## Protein composition of wild-type mouse liver at one year of age [1-378 of 1136]

Whole liver from one-year-old wild-type mice was homogenised and its proteins were measured by isobaric tag (TMT) mass spectrometry. These animals were the controls in a study of mice lacking Fbxl4, a mitochondrial F-box protein whose loss in humans causes mtDNA depletion and a severe childhood mitochondrial disease.

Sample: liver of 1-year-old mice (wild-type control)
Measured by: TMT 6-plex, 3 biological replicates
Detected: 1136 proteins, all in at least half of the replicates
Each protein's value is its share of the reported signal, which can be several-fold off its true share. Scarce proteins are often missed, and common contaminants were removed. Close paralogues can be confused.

Beta-globin (Hbb-b1): 2.4%; Alpha globin 1 (Hba-a1): 1.7%; Fatty acid-binding protein, liver (Fabp1): 1.4%; Carbamoyl-phosphate synthase [ammonia], mitochondrial (Cps1): 1.4%; Protein disulfide-isomerase (P4hb): 1.2%; 60 kDa heat shock protein, mitochondrial (Hspd1): 1.1%; Albumin (Alb): 0.95%; Sterol carrier protein 2 (Scp2): 0.95%; Endoplasmic reticulum chaperone BiP (Hspa5): 0.92%; Arginase-1 (Arg1): 0.87%; Aldehyde dehydrogenase 1A1 (Aldh1a1): 0.86%; ATP synthase F(1) complex catalytic subunit beta, mitochondrial (Atp5f1b): 0.79%; Regucalcin (Rgn): 0.77%; Betaine--homocysteine S-methyltransferase 1 (Bhmt): 0.77%; Fructose-bisphosphate aldolase B (Aldob): 0.74%; Heat shock cognate 71 kDa protein (Hspa8): 0.73%; Keratin, type II cytoskeletal 8 (Krt8): 0.72%; Uricase (Uox): 0.7%; Alpha-enolase (Eno1): 0.7%; Methanethiol oxidase (Selenbp1): 0.67%; Glutathione S-transferase Mu 1 (Gstm1): 0.61%; ATP synthase F(1) complex subunit alpha, mitochondrial (Atp5f1a): 0.6%; Serotransferrin (Tf): 0.59%; Glyceraldehyde-3-phosphate dehydrogenase (Gapdh): 0.58%; 10 kDa heat shock protein, mitochondrial (Hspe1): 0.58%; Ribosome-binding protein 1 (Rrbp1): 0.56%; Acetyl-CoA acetyltransferase, mitochondrial (Acat1): 0.54%; Acyl-CoA-binding protein (Dbi): 0.53%; Electron transfer flavoprotein subunit alpha, mitochondrial (Etfa): 0.53%; 2-iminobutanoate/2-iminopropanoate deaminase (Rida): 0.52%.
Cytosolic 10-formyltetrahydrofolate dehydrogenase (Aldh1l1): 0.5%; 3-ketoacyl-CoA thiolase, mitochondrial (Acaa2): 0.49%; Peroxiredoxin-1 (Prdx1): 0.49%; Malate dehydrogenase, mitochondrial (Mdh2): 0.48%; Spectrin alpha chain, non-erythrocytic 1 (Sptan1): 0.48%; Transketolase (Tkt): 0.47%; Stress-70 protein, mitochondrial (Hspa9): 0.46%; Large ribosomal subunit protein P2 (Rplp2): 0.45%; Carbonic anhydrase 3 (Ca3): 0.45%; Nucleolin (Ncl): 0.44%; Superoxide dismutase [Cu-Zn] (Sod1): 0.44%; Fructose-1,6-bisphosphatase 1 (Fbp1): 0.44%; Peptidyl-prolyl cis-trans isomerase A (Ppia): 0.43%; Triosephosphate isomerase (Tpi1): 0.43%; Calreticulin (Calr): 0.42%; Major urinary protein 5 (Mup8): 0.4%; Heterogeneous nuclear ribonucleoproteins A2/B1 (Hnrnpa2b1): 0.39%; Electron transfer flavoprotein subunit beta (Etfb): 0.39%; Peroxiredoxin 6 (Prdx6): 0.39%; Aspartate aminotransferase, mitochondrial (Got2): 0.39%; Radixin (Rdx): 0.38%; Cytosol aminopeptidase (Lap3): 0.38%; Estradiol 17 beta-dehydrogenase 5 (Akr1c6): 0.38%; Ornithine transcarbamylase, mitochondrial (Otc): 0.38%; Dimethylglycine dehydrogenase, mitochondrial (Dmgdh): 0.37%; Alpha-1-antitrypsin 1-4 (Serpina1d): 0.37%; Hydroxyacyl-coenzyme A dehydrogenase, mitochondrial (Hadh): 0.37%; Protein disulfide-isomerase A3 (Pdia3): 0.37%; Catalase (Cat): 0.36%; Sorbitol dehydrogenase (Sord): 0.36%.
Adenosylhomocysteinase (Ahcy): 0.36%; Prelamin-A/C (Lmna): 0.35%; Apolipoprotein A-I (Apoa1): 0.35%; Aldehyde dehydrogenase, mitochondrial (Aldh2): 0.34%; Endoplasmin (Hsp90b1): 0.33%; Vigilin (Hdlbp): 0.33%; Cytochrome c oxidase subunit 5A, mitochondrial (Cox5a): 0.32%; 4-hydroxyphenylpyruvate dioxygenase (Hpd): 0.32%; Prohibitin-2 (Phb2): 0.32%; Elongation factor 1-alpha 1 (Eef1a1): 0.32%; Glutathione S-transferase P 1 (Gstp1): 0.32%; Isocitrate dehydrogenase [NADP] cytoplasmic (Idh1): 0.31%; Glutamate dehydrogenase 1, mitochondrial (Glud1): 0.31%; 3-hydroxyanthranilate 3,4-dioxygenase (Haao): 0.31%; Lactoylglutathione lyase (Glo1): 0.31%; Argininosuccinate synthase (Ass1): 0.3%; Elongation factor Tu, mitochondrial (Tufm): 0.3%; Gm10108: 0.29%; Heat shock protein HSP 90-beta (Hsp90ab1): 0.29%; Hydroxymethylglutaryl-CoA synthase, mitochondrial (Hmgcs2): 0.28%; Medium-chain specific acyl-CoA dehydrogenase, mitochondrial (Acadm): 0.28%; Prohibitin 1 (Phb1): 0.28%; Carboxylesterase 1D (Ces1d): 0.28%; Cytochrome b-c1 complex subunit 2, mitochondrial (Uqcrc2): 0.27%; Transitional endoplasmic reticulum ATPase (Vcp): 0.27%; ATP synthase peripheral stalk subunit d, mitochondrial (Atp5pd): 0.27%; Short-chain specific acyl-CoA dehydrogenase, mitochondrial (Acads): 0.26%; Malate dehydrogenase, cytoplasmic (Mdh1): 0.26%; Fatty acid-binding protein, intestinal (Fabp2): 0.26%; Transthyretin (Ttr): 0.26%.
ATP synthase F(1) complex subunit delta, mitochondrial (Atp5f1d): 0.26%; Aldo-keto reductase family 1 member A1 (Akr1a1): 0.25%; Non-selective voltage-gated ion channel VDAC1 (Vdac1): 0.25%; 3-ketoacyl-CoA thiolase B, peroxisomal (Acaa1b): 0.25%; Vimentin (Vim): 0.25%; Phosphoglycerate kinase 1 (Pgk1): 0.24%; Eukaryotic translation initiation factor 5A-1 (Eif5a): 0.24%; Glutathione peroxidase 1 (Gpx1): 0.24%; Hemopexin (Hpx): 0.23%; Methylmalonate-semialdehyde/malonate-semialdehyde dehydrogenase [acylating], mitochondrial (Aldh6a1): 0.23%; Glutathione S-transferase A3 (Gsta3): 0.23%; Pyruvate carboxylase (Pcx): 0.23%; Copper transport protein ATOX1 (Atox1): 0.22%; Elongation factor 1-beta (Eef1b): 0.22%; Enoyl-CoA hydratase, mitochondrial (Echs1): 0.22%; Tropomyosin alpha-3 chain (Tpm3): 0.22%; Aspartate aminotransferase, cytoplasmic (Got1): 0.22%; Pterin-4-alpha-carbinolamine dehydratase (Pcbd1): 0.22%; Quinone oxidoreductase (Cryz): 0.22%; Protein disulfide-isomerase A4 (Pdia4): 0.22%; Pregnancy zone protein (Pzp): 0.21%; Indolethylamine N-methyltransferase (Inmt): 0.21%; ATP synthase peripheral stalk subunit OSCP, mitochondrial (Atp5po): 0.21%; Phosphatidylethanolamine-binding protein 1 (Pebp1): 0.21%; Peroxiredoxin-5, mitochondrial (Prdx5): 0.21%; Heterogeneous nuclear ribonucleoprotein K (Hnrnpk): 0.21%; Inorganic pyrophosphatase (Ppa1): 0.21%; GTP:AMP phosphotransferase AK3, mitochondrial (Ak3): 0.2%; Calmodulin (Calm1): 0.2%; Alcohol dehydrogenase 1 (Adh1): 0.2%.
Peptidyl-prolyl cis-trans isomerase B (Ppib): 0.2%; Long-chain specific acyl-CoA dehydrogenase, mitochondrial (Acadl): 0.2%; Adenosine kinase (Adk): 0.19%; UTP--glucose-1-phosphate uridylyltransferase (Ugp2): 0.19%; Fibronectin (Fn1): 0.19%; Phenazine biosynthesis-like domain-containing protein 1 (Pbld1): 0.19%; Glutathione S-transferase A4 (Gsta4): 0.19%; Nucleoside diphosphate kinase (Gm20390): 0.18%; Peroxisomal acyl-coenzyme A oxidase 1 (Acox1): 0.18%; Polyubiquitin-C (Ubc): 0.18%; Cytochrome b-c1 complex subunit Rieske, mitochondrial (Uqcrfs1): 0.18%; ATP synthase gamma chain (Atp5c1): 0.18%; Cofilin-1 (Cfl1): 0.18%; Stress-induced-phosphoprotein 1 (Stip1): 0.18%; Succinate--CoA ligase [GDP-forming] subunit beta, mitochondrial (Suclg2): 0.18%; Delta-1-pyrroline-5-carboxylate dehydrogenase, mitochondrial (Aldh4a1): 0.18%; Carboxylesterase 1F (Ces1f): 0.17%; ATP synthase peripheral stalk subunit F6, mitochondrial (Atp5pf): 0.17%; Fumarate hydratase, mitochondrial (Fh): 0.17%; Triokinase/FMN cyclase (Tkfc): 0.17%; Endoribonuclease LACTB2 (Lactb2): 0.17%; Pyruvate kinase (Pklr): 0.17%; Fumarylacetoacetase (Fah): 0.17%; NADH dehydrogenase [ubiquinone] iron-sulfur protein 4, mitochondrial (Ndufs4): 0.17%; Polyadenylate-binding protein 1 (Pabpc1): 0.17%; Caldesmon 1 (Cald1): 0.17%; Succinate dehydrogenase [ubiquinone] flavoprotein subunit, mitochondrial (Sdha): 0.16%; Trifunctional enzyme subunit beta, mitochondrial (Hadhb): 0.16%; Trifunctional enzyme subunit alpha, mitochondrial (Hadha): 0.16%; Dihydropteridine reductase (Qdpr): 0.16%.
Phenylalanine-4-hydroxylase (Pah): 0.16%; Dihydrolipoyllysine-residue succinyltransferase component of 2-oxoglutarate dehydrogenase complex, mitochondrial (Dlst): 0.16%; Glucosidase 2 subunit beta (Prkcsh): 0.16%; GrpE protein homolog 1, mitochondrial (Grpel1): 0.16%; Dihydrolipoyl dehydrogenase, mitochondrial (Dld): 0.15%; Parathymosin (Ptms): 0.15%; Nucleobindin-1 (Nucb1): 0.15%; Dihydrolipoyllysine-residue acetyltransferase component of pyruvate dehydrogenase complex, mitochondrial (Dlat): 0.15%; Homogentisate 1,2-dioxygenase (Hgd): 0.15%; S-adenosylmethionine synthase isoform type-1 (Mat1a): 0.15%; D-dopachrome decarboxylase (Ddt): 0.15%; UV excision repair protein RAD23 homolog B (Rad23b): 0.15%; Parkinson disease protein 7 homolog (Park7): 0.15%; Tetratricopeptide repeat protein 36 (Ttc36): 0.14%; Alpha-actinin-4 (Actn4): 0.14%; Serine/arginine-rich-splicing factor 1 (Srsf1): 0.14%; Ethanolamine-phosphate cytidylyltransferase (Pcyt2): 0.14%; Annexin A5 (Anxa5): 0.14%; Histone H2B type 1-B (H2bc3): 0.14%; Ornithine aminotransferase, mitochondrial (Oat): 0.14%; Peroxisomal multifunctional enzyme type 2 (Hsd17b4): 0.14%; Hsc70-interacting protein (St13): 0.14%; Histidine ammonia-lyase (Hal): 0.14%; Succinate--CoA ligase [ADP/GDP-forming] subunit alpha, mitochondrial (Suclg1): 0.14%; L-lactate dehydrogenase (Ldha): 0.14%; Large ribosomal subunit protein bL12m (Mrpl12): 0.14%; Omega-amidase NIT2 (Nit2): 0.14%; Superoxide dismutase [Mn], mitochondrial (Sod2): 0.14%; Kininogen-1 (Kng1): 0.14%; Clathrin light chain B (Cltb): 0.14%.
Lamin-B2 (Lmnb2): 0.14%; ATP synthase F(0) complex subunit e, mitochondrial (Atp5me): 0.14%; Flavin reductase (NADPH) (Blvrb): 0.13%; Cytochrome b-c1 complex subunit 7 (Uqcrb): 0.13%; Ester hydrolase C11orf54 homolog (Q91V76): 0.13%; Na(+)/H(+) exchange regulatory cofactor NHE-RF1 (Nherf1): 0.13%; Histone H2A type 2-C (H2ac20): 0.13%; Thioredoxin reductase 1, cytoplasmic (Txnrd1): 0.13%; Acidic leucine-rich nuclear phosphoprotein 32 family member A (Anp32a): 0.13%; Nuclear migration protein nudC (Nudc): 0.13%; Cathepsin D (Ctsd): 0.13%; MICOS complex subunit Mic60 (Immt): 0.13%; Cytochrome c oxidase subunit NDUFA4 (Ndufa4): 0.13%; Apolipoprotein A-IV (Apoa4): 0.13%; Vitamin D-binding protein (Gc): 0.13%; Adrenodoxin, mitochondrial (Fdx1): 0.13%; Eukaryotic translation initiation factor 4B (Eif4b): 0.12%; Alpha/beta hydrolase domain-containing protein 14B (Abhd14b): 0.12%; Carboxymethylenebutenolidase homolog (Cmbl): 0.12%; Delta(3,5)-Delta(2,4)-dienoyl-CoA isomerase, mitochondrial (Ech1): 0.12%; Glycine N-methyltransferase (Gnmt): 0.12%; Protein SET (Set): 0.12%; Proteasome subunit alpha type-7 (Psma7): 0.12%; Eukaryotic translation initiation factor 3 subunit J-B (Eif3j2): 0.12%; Myosin light polypeptide 6 (Myl6): 0.12%; Adenosine 5'-monophosphoramidase HINT2 (Hint2): 0.12%; Large ribosomal subunit protein eL8 (Rpl7a): 0.12%; Heterogeneous nuclear ribonucleoprotein D, isoform CRA_b (Hnrnpd): 0.12%; Cytochrome b-5, isoform CRA_a (Cyb5): 0.12%; Thioredoxin (Txn): 0.12%.
N(G),N(G)-dimethylarginine dimethylaminohydrolase 1 (Ddah1): 0.12%; Alcohol dehydrogenase class-3 (Adh5): 0.12%; Hypoxia up-regulated protein 1 (Hyou1): 0.12%; Elongation factor 1-delta (Eef1d): 0.11%; Aconitate hydratase, mitochondrial (Aco2): 0.11%; Heme-binding protein 1 (Hebp1): 0.11%; Phosphoglucomutase-1 (Pgm1): 0.11%; Na(+)/H(+) exchange regulatory cofactor NHE-RF3 (Pdzk1): 0.11%; Haptoglobin (Hp): 0.11%; C-1-tetrahydrofolate synthase, cytoplasmic (Mthfd1): 0.11%; 3-hydroxyacyl-CoA dehydrogenase type-2 (Hsd17b10): 0.11%; Microsomal triglyceride transfer protein large subunit (Mttp): 0.11%; Small ribosomal subunit protein eS1 (Rps3a): 0.11%; 4-hydroxy-2-oxoglutarate aldolase, mitochondrial (Hoga1): 0.11%; Uncharacterized protein (Gm9242): 0.11%; Protein NipSnap homolog 1 (Nipsnap1): 0.11%; 4-trimethylaminobutyraldehyde dehydrogenase (Aldh9a1): 0.11%; Membrane-associated progesterone receptor component 1 (Pgrmc1): 0.11%; Maleylacetoacetate isomerase (Gstz1): 0.11%; Proliferation-associated protein 2G4 (Pa2g4): 0.1%; Heterogeneous nuclear ribonucleoprotein M (Hnrnpm): 0.1%; Lamin-B1 (Lmnb1): 0.1%; Small ribosomal subunit protein uS3 (Rps3): 0.1%; Probable D-lactate dehydrogenase, mitochondrial (Ldhd): 0.1%; Acetyl-Coenzyme A acetyltransferase 3 (Acat3): 0.1%; SERPINE1 mRNA-binding protein 1 (Serbp1): 0.1%; Galectin-1 (Lgals1): 0.1%; Fibrinogen alpha chain (Fga): 0.1%; Tropomyosin alpha-4 chain (Tpm4): 0.1%; Ras-related protein Rab-11B (Rab11b): 0.1%.
Histone H3.3 (H3-3a): 0.1%; Src substrate cortactin (Cttn): 0.1%; Apolipoprotein E (Apoe): 0.1%; Glutathione S-transferase A1 (Gsta1): 0.099%; 3-hydroxyisobutyrate dehydrogenase, mitochondrial (Hibadh): 0.099%; Ketohexokinase (Khk): 0.099%; Y-box-binding protein 1 (Ybx1): 0.098%; ATP synthase F(1) complex subunit epsilon, mitochondrial (Atp5f1e): 0.098%; Large ribosomal subunit protein uL18 (Rpl5): 0.098%; Small ribosomal subunit protein uS2 (Rpsa): 0.098%; Cingulin (Cgn): 0.097%; Clathrin light chain A (Clta): 0.097%; Nascent polypeptide-associated complex subunit alpha, muscle-specific form (Naca): 0.097%; Nucleophosmin (Npm1): 0.097%; Aldehyde dehydrogenase, cytosolic 1 (Aldh1a7): 0.096%; Heat shock protein HSP 90-alpha (Hsp90aa1): 0.096%; Adenylate kinase 2, mitochondrial (Ak2): 0.095%; Mitochondrial peptide methionine sulfoxide reductase (Msra): 0.095%; NADH dehydrogenase [ubiquinone] flavoprotein 2, mitochondrial (Ndufv2): 0.095%; Leucine-rich repeat-containing protein 59 (Lrrc59): 0.095%; Fructose-bisphosphate aldolase (Aldoa): 0.094%; Succinate dehydrogenase [ubiquinone] iron-sulfur subunit, mitochondrial (Sdhb): 0.094%; NSFL1 cofactor p47 (Nsfl1c): 0.093%; Gm6472: 0.093%; Thioredoxin-dependent peroxide reductase, mitochondrial (Prdx3): 0.093%; Heterogeneous nuclear ribonucleoprotein Q (Syncrip): 0.093%; Alpha-1-antitrypsin 1-3 (Serpina1c): 0.092%; RNA binding motif protein, X chromosome, isoform CRA_b (Rbmx): 0.092%; Electron transfer flavoprotein-ubiquinone oxidoreductase, mitochondrial (Etfdh): 0.092%; Splicing factor, proline- and glutamine-rich (Sfpq): 0.092%.
Large ribosomal subunit protein uL11 (Rpl12): 0.092%; Microtubule-associated protein 4 (Map4): 0.092%; BAG family molecular chaperone regulator 3 (Bag3): 0.091%; Large ribosomal subunit protein uL10 (Rplp0): 0.091%; Aldo-keto reductase family 1 member C13 (Akr1c13): 0.09%; Dynactin subunit 2 (Dctn2): 0.09%; Isovaleryl-CoA dehydrogenase, mitochondrial (Ivd): 0.09%; Small ribosomal subunit protein uS15 (Rps13): 0.089%; Staphylococcal nuclease domain-containing protein 1 (Snd1): 0.089%; Glycerol-3-phosphate dehydrogenase (Gpd1): 0.088%; Aspartate dehydrogenase domain-containing protein (Aspdh): 0.088%; Pyruvate dehydrogenase E1 component subunit beta, mitochondrial (Pdhb): 0.087%; Transcription factor A, mitochondrial (Tfam): 0.087%; Adenylyl cyclase-associated protein 1 (Cap1): 0.087%; 26S proteasome regulatory subunit 6A (Psmc3): 0.087%; Aldehyde dehydrogenase X, mitochondrial (Aldh1b1): 0.087%; Pyrethroid hydrolase Ces2e (Ces2e): 0.087%; UMP-CMP kinase (Cmpk1): 0.087%; NADP-dependent malic enzyme (Me1): 0.086%; Pyruvate dehydrogenase protein X component, mitochondrial (Pdhx): 0.086%; Hepatoma-derived growth factor (Hdgf): 0.086%; Complement component 1 Q subcomponent-binding protein, mitochondrial (C1qbp): 0.086%; Complement C3 (C3): 0.086%; Small ribosomal subunit protein eS19 (Rps19): 0.084%; Peroxiredoxin-2 (Prdx2): 0.084%; Protein Ahnak (Ahnak): 0.084%; Myosin-9 (Myh9): 0.084%; Ferritin (Ftl1): 0.083%; Carbonic anhydrase 2 (Ca2): 0.083%; ATP synthase peripheral stalk subunit b, mitochondrial (Atp5pb): 0.083%.
2-hydroxyacyl-CoA lyase 1 (Hacl1): 0.083%; Cytochrome c oxidase subunit 6C (Cox6c): 0.083%; Sarcosine dehydrogenase, mitochondrial (Sardh): 0.082%; 14-3-3 protein epsilon (Ywhae): 0.082%; Dipeptidyl peptidase 4 (Dpp4): 0.082%; Profilin-1 (Pfn1): 0.082%; Peptidyl-prolyl cis-trans isomerase FKBP3 (Fkbp3): 0.081%; Dehydrogenase/reductase SDR family member 4 (Dhrs4): 0.081%; Far upstream element-binding protein 2 (Khsrp): 0.081%; Elongin-B (Elob): 0.081%; Carbonyl reductase [NADPH] 1 (Cbr1): 0.08%; Small ribosomal subunit protein eS12 (Rps12): 0.08%; S-formylglutathione hydrolase (Esd): 0.08%; LIM domain and actin-binding protein 1 (Lima1): 0.08%; Serine/arginine-rich splicing factor 3 (Srsf3): 0.079%; Glutamine amidotransferase-like class 1 domain-containing protein 3, mitochondrial (Gatd3): 0.079%; Argininosuccinate lyase (Asl): 0.079%; Tubulin alpha-1C chain (Tuba1c): 0.079%; Cold shock domain-containing protein E1 (Csde1): 0.078%; Cytochrome c oxidase subunit 4 isoform 1, mitochondrial (Cox4i1): 0.078%; Dihydropyrimidinase (Dpys): 0.078%; Alpha-2-macroglobulin receptor-associated protein (Lrpap1): 0.078%; 2,4-dienoyl-CoA reductase [(3E)-enoyl-CoA-producing], mitochondrial (Decr1): 0.077%; Cytochrome c oxidase subunit 5B, mitochondrial (Cox5b): 0.077%; Cytochrome b-c1 complex subunit 1, mitochondrial (Uqcrc1): 0.077%; Adenosine 5'-monophosphoramidase HINT1 (Hint1): 0.077%; Fatty acid-binding protein, adipocyte (Fabp4): 0.077%; Leukocyte elastase inhibitor A (Serpinb1a): 0.077%; Cystatin-B (Cstb): 0.077%; Protein Gm10335 (Gm10335): 0.077%.
Thiosulfate sulfurtransferase (Tst): 0.076%; Endoplasmic reticulum resident protein 29 (Erp29): 0.076%; Antithrombin-III (Serpinc1): 0.076%; Acireductone dioxygenase (Adi1): 0.075%; Eukaryotic initiation factor 4A-II (Eif4a2): 0.075%; Ubiquinone biosynthesis protein COQ9, mitochondrial (Coq9): 0.075%; Armet protein (Manf): 0.075%; Glutaredoxin-related protein 5, mitochondrial (Glrx5): 0.074%; LIM and SH3 domain protein 1 (Lasp1): 0.074%; Fatty acid synthase (Fasn): 0.074%; Prothymosin alpha (Ptma): 0.073%; Glycogen phosphorylase, liver form (Pygl): 0.073%; Tubulin beta-4B chain (Tubb4b): 0.073%; Serine protease inhibitor A3K (Serpina3k): 0.073%; Tubulin beta-5 chain (Tubb5): 0.072%; Sorbin and SH3 domain-containing protein 2 (Sorbs2): 0.072%; Glutathione S-transferase omega-1 (Gsto1): 0.071%; Peroxisomal coenzyme A diphosphatase NUDT7 (Nudt7): 0.071%; Heterogeneous nuclear ribonucleoprotein F (Hnrnpf): 0.071%; Peroxisomal biogenesis factor 19 (Pex19): 0.07%; T-complex protein 1 subunit beta (Cct2): 0.07%; Perilipin-2 (Plin2): 0.07%; Rab GDP dissociation inhibitor beta (Gdi2): 0.069%; Protein NipSnap homolog 3B (Nipsnap3b): 0.069%; 14-3-3 protein zeta/delta (Ywhaz): 0.069%; Ubiquitin-conjugating enzyme E2 L3 (Ube2l3): 0.069%; Polypyrimidine tract-binding protein 1 (Ptbp1): 0.069%; Coatomer subunit delta (Arcn1): 0.069%; Purine nucleoside phosphorylase (Pnp): 0.069%; Apoptosis-inducing factor 1, mitochondrial (Aifm1): 0.068%.
Cytochrome c oxidase subunit 6B1 (Cox6b1): 0.068%; Bifunctional epoxide hydrolase 2 (Ephx2): 0.068%; Aldo-keto reductase family 1, member C19 (Akr1c19): 0.068%; Sepiapterin reductase (Spr): 0.068%; Small ribosomal subunit protein eS25 (Rps25): 0.067%; Urocanate hydratase (Uroc1): 0.067%; S-phase kinase-associated protein 1 (Skp1): 0.067%; Poly(rC)-binding protein 1 (Pcbp1): 0.067%; Transcriptional activator protein Pur-alpha (Pura): 0.067%; 6-phosphogluconolactonase (Pgls): 0.067%; Serine hydroxymethyltransferase (Shmt1): 0.066%; Transaldolase (Taldo1): 0.066%; 26S proteasome regulatory subunit 6B (Psmc4): 0.066%; Splicing factor 3B subunit 2 (Sf3b2): 0.065%; Cysteine sulfinic acid decarboxylase (Csad): 0.065%; ADP-ribosylation factor GTPase-activating protein 2 (Arfgap2): 0.064%; 3-alpha-hydroxysteroid dehydrogenase type 1 (Akr1c14): 0.064%; Early endosome antigen 1 (Eea1): 0.064%.

The most abundant proteins are typical hepatocyte products, including the urea cycle enzymes Cps1 and Arg1, liver fatty acid-binding protein, albumin, betaine-homocysteine methyltransferase and aldolase B, together with mitochondrial chaperones and ATP synthase subunits. Haemoglobin chains rank highest because liver holds a lot of blood, and serum proteins such as transferrin come partly from the same source.